## Protein composition of Cre-loaded MLV-based virus-like particle preparations from human HEK293T cells

Virus-like particles built from murine leukemia virus Gag and pseudotyped with the VSV-G glycoprotein were produced in transfected HEK293T-derived cells, with Cre recombinase packaged as a Gag fusion. Particles were harvested from the culture medium and purified by different methods, including sucrose-cushion ultracentrifugation and chromatographic steps, and these preparations were analysed together.

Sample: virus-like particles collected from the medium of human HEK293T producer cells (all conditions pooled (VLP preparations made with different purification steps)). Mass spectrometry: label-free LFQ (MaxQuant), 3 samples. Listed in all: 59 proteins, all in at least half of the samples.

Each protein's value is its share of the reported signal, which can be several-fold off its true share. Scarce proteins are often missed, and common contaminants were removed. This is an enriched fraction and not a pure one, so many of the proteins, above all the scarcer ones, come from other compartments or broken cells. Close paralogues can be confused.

1. CONTROL_VSV-G: 24%
2. CONTROL_eVLP_MLV_Gag: 6.8%
3. TUBA1B Tubulin alpha-1B chain [P68363]: 5%
4. EEF1A1/EEF1A1P5/EEF1A2 Elongation factor 1-alpha 1 [P68104]: 3.6%
5. TUBA1D/TUBA1C/TUBA3 Tubulin alpha-1D chain [Q2HJ86]: 3.2%
6. CONTROL_Cre: 3.1%
7. TUBB Tubulin beta chain [P07437]: 3.1%
8. ACTB/ACTG1/ACTC1/… Actin, cytoplasmic 1 [P60709]: 2.4%
9. H4C1 Histone H4 [P62805]: 2.3%, detected in 2 of 3
10. H2BC13/H2BC9/H2BC15/… Histone H2B type 1-L [Q99880]: 1.8%, detected in 2 of 3
11. H3C1/H3-3A/H3C15/… Histone H3.1 [P68431]: 1.8%, detected in 2 of 3
12. H2AC18/H2AC11/H2AC14/… Histone H2A type 2-A [Q6FI13]: 1.5%, detected in 2 of 3
13. TUBB4B/TUBB4A Tubulin beta-4B chain [P68371]: 1.4%
14. CD81 CD81 antigen [P60033]: 1.3%
15. GSN Gelsolin [Q3SX14]: 1%
16. RPL18 Large ribosomal subunit protein eL18 [Q07020]: 0.95%
17. RPLP2 Large ribosomal subunit protein P2 [P05387]: 0.88%
18. HSP90AB1 Heat shock protein HSP 90-beta [P08238]: 0.83%
19. PKM Pyruvate kinase PKM [P14618]: 0.83%
20. RPSA/RPSA2 Small ribosomal subunit protein uS2 [P08865]: 0.79%
21. HSPA1A/HSPA1B Heat shock 70 kDa protein 1A [P0DMV8]: 0.78%
22. GAPDH Glyceraldehyde-3-phosphate dehydrogenase [P04406]: 0.77%
23. RPS27A/UBC/UBB/… Ubiquitin-ribosomal protein eS31 fusion protein [P62979]: 0.73%
24. CLTC Clathrin heavy chain 1 [Q00610]: 0.69%
25. RPL14 Large ribosomal subunit protein eL14 [P50914]: 0.68%, detected in 2 of 3
26. RAN GTP-binding nuclear protein Ran [P62826]: 0.66%
27. RPL18A Large ribosomal subunit protein eL20 [Q02543]: 0.65%, detected in 2 of 3
28. RACK1 Small ribosomal subunit protein RACK1 [P63244]: 0.64%
29. EEF2 Elongation factor 2 [P13639]: 0.6%
30. RPS2 Small ribosomal subunit protein uS5 [P15880]: 0.57%
31. RPL13A Large ribosomal subunit protein uL13 [P40429]: 0.57%, detected in 2 of 3
32. RPS16 Small ribosomal subunit protein uS9 [P62249]: 0.56%
33. RPS5 Small ribosomal subunit protein uS7 [P46782]: 0.54%
34. RPS9 Small ribosomal subunit protein uS4 [P46781]: 0.54%, detected in 2 of 3
35. RPS3 Small ribosomal subunit protein uS3 [P23396]: 0.53%
36. RPL9 Large ribosomal subunit protein uL6 [P32969]: 0.46%
37. RPL11 Large ribosomal subunit protein uL5 [P62913]: 0.46%
38. HSPA8 Heat shock cognate 71 kDa protein [P11142]: 0.46%, detected in 2 of 3
39. RPS4X/RPS4Y2 Small ribosomal subunit protein eS4, X isoform [P62701]: 0.45%, detected in 2 of 3
40. RPS11 Small ribosomal subunit protein uS17 [P62280]: 0.44%
41. CFL1 Cofilin-1 [P23528]: 0.37%, detected in 2 of 3
42. HNRNPK Heterogeneous nuclear ribonucleoprotein K [P61978]: 0.37%
43. PHGDH D-3-phosphoglycerate dehydrogenase [O43175]: 0.36%
44. RPS18 Small ribosomal subunit protein uS13 [P62269]: 0.33%, detected in 2 of 3
45. HNRNPU Heterogeneous nuclear ribonucleoprotein U [Q00839]: 0.31%, detected in 2 of 3
46. RPLP0/RPLP0P6 Large ribosomal subunit protein uL10 [P05388]: 0.29%, detected in 2 of 3
47. RPL5 Large ribosomal subunit protein uL18 [P46777]: 0.28%, detected in 2 of 3
48. ARF3/ARF1/ARF5 ADP-ribosylation factor 3 [P61204]: 0.25%, detected in 2 of 3
49. DDX17 Probable ATP-dependent RNA helicase DDX17 [Q92841]: 0.23%, detected in 2 of 3
50. DHX9 ATP-dependent RNA helicase A [Q08211]: 0.22%, detected in 2 of 3
51. RPS12 Small ribosomal subunit protein eS12 [P25398]: 0.2%, detected in 2 of 3
52. APRT Adenine phosphoribosyltransferase [P07741]: 0.18%, detected in 2 of 3
53. XRCC5 X-ray repair cross-complementing protein 5 [P13010]: 0.18%, detected in 2 of 3
54. EEF1G Elongation factor 1-gamma [P26641]: 0.18%, detected in 2 of 3
55. CLTA Clathrin light chain A [P09496]: 0.17%, detected in 2 of 3
56. EIF4A1/EIF4A2 Eukaryotic initiation factor 4A-I [P60842]: 0.17%, detected in 2 of 3
57. FASN Fatty acid synthase [P49327]: 0.16%, detected in 2 of 3
58. MTHFD1 C-1-tetrahydrofolate synthase, cytoplasmic [P11586]: 0.16%, detected in 2 of 3
59. EIF4A3 Eukaryotic initiation factor 4A-III [P38919]: 0.15%, detected in 2 of 3

VSV-G is the most abundant protein, followed by Gag, while the Cre cargo ranks below several host proteins. Much of the remainder is producer-cell material, notably tubulins, actin, elongation factor 1-alpha, core histones and ribosomal proteins, which are typical co-purifying host proteins in virus-like particle and extracellular vesicle preparations.